# Pseudomonas putida purF (Amidophosphoribosyltransferase)

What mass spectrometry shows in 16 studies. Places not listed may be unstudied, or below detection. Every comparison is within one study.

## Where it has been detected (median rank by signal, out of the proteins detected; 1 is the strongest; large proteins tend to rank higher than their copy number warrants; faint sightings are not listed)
• cultured cells [no. 280 of 2000 (15 studies, middle half 230 to 340)]

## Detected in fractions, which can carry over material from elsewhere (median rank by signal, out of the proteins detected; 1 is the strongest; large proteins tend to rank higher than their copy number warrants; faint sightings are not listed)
• cultured cells, membranes [no. 240 of 2400 (1 study)]

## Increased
• acetate-evolved clone vs parental strain, both grown in 100 mM acetate — genome-reduced Pseudomonas putida KT2440 SEM1.4 cells grown on acetate minimal medium — 1.6-fold (n=4)